**thrS – Threonine--tRNA ligase, Staphylococcus aureus**

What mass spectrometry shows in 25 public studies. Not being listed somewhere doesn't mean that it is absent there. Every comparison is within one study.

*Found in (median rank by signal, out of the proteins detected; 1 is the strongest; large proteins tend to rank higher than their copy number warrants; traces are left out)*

* cultured cells	no. 120 of 1300 (22 studies, middle half 85 to 170)

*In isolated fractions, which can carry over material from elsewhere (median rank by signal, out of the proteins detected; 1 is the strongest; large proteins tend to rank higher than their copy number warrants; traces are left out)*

* cultured cells, insoluble fraction	no. 17 of 600 (1 study)
* cultured cells, cytoplasm	no. 67 of 730 (1 study)
* cultured cells, culture medium	no. 210 of 1100 (2 studies, 130 to 280)
* cultured cells, cell surface	no. 170 of 750 (1 study)

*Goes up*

* ciprofloxacin-sensitive Staphylococcus aureus (strain NCTC 8325 background) | A549 cell infection environment vs TSB medium | 4.9-fold (n=3)

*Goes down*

* S. aureus Newman cultured in TSB | crizotinib (0.5x MIC, 1 h) vs untreated | 2.4-fold (n=3)
* S. aureus Newman cultured in TSB | crizotinib (0.5x MIC, 2 h) vs untreated | 14-fold (n=3)
* Staphylococcus aureus NCTC 8325 cultures in stationary growth phase | 3.13 µM I16 vs DMSO, stationary phase | 1.9-fold (n=3)
* Staphylococcus aureus USA300 JE2 cultures in BHI broth | cefazolin (16 µg/mL) vs untreated | 7.9-fold (n=3)
* Staphylococcus aureus JE2 (MRSA) cultures grown on agar | growth in milk vs growth on BHI | 2.9-fold (n=5)
* Staphylococcus aureus JE2 (MRSA) cultures grown on agar | growth in milk vs growth on bovine serum | 1.8-fold (n=5)

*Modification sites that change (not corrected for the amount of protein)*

* S188 phosphorylation (Q2FXP7): Staphylococcus aureus cultures exposed to acidic DMEM | stp deletion vs wild type | 2.5-fold lower (n=4)
* S30 phosphorylation (Q2FXP7): Staphylococcus aureus NCTC 8325 cells | acidic pH 5.5 vs pH 7.4, wild type | 3.2-fold lower (n=4)
* S369 phosphorylation (Q2FXP7): Staphylococcus aureus NCTC 8325 cells | acidic pH 5.5 vs pH 7.4, wild type | 4.7-fold lower (n=4)
* S373 phosphorylation (Q2FXP7): Staphylococcus aureus NCTC 8325 cells | acidic pH 5.5 vs pH 7.4, wild type | 4.3-fold lower (n=4)
* T485 phosphorylation (Q2FXP7): Staphylococcus aureus cultures exposed to acidic DMEM | stp deletion vs wild type | 1.5-fold higher (n=4)
* T485 phosphorylation (Q2FXP7): Staphylococcus aureus NCTC 8325 cells | acidic pH 5.5 vs pH 7.4, wild type | 2-fold lower (n=4)